## Rattus norvegicus RNA polymerase II-associated protein 1 (Rpap1)

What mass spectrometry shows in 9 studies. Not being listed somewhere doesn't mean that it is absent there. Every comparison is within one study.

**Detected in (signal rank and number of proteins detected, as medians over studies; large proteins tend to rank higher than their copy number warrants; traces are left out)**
- heart primordium [#1900 of 7200 (1 study)]
- primitive heart tube [#2400 of 7100 (1 study)]
- spinal cord [#3100 of 6700 (2 studies, 1800 to 4300)]
- RCS cells [#2200 of 3400 (1 study)]
- lateral septum [#2600 of 3800 (1 study)]
- heart [#4000 of 6700 (1 study)]
- INS-1E cells [#5000 of 10000 (1 study)]
- neurointermediate lobe of pituitary [#4600 of 7400 (2 studies, 4600 to 4700)]

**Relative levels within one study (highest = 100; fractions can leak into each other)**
- fractions of INS-1E cells: cytoplasm 100, whole 45, membranes 13, nucleus 8

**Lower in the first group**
- rat RCS chondrosarcoma cells | Torin1 vs untreated, wild type | 1.8x (n=4)
- spinal cord of adult Sprague-Dawley rats | cryoapplication spinal cord injury site vs intact (15 h) | 1.5x (n=2)

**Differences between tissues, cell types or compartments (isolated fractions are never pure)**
- Rattus norvegicus INS-1E cells | cytoplasm vs total lysate | 1.7x higher (n=3)
- Rattus norvegicus INS-1E cells | membrane fraction vs total lysate | 4.3x lower (n=3)
- Rattus norvegicus INS-1E cells | nucleus vs total lysate | 6.1x lower (n=3)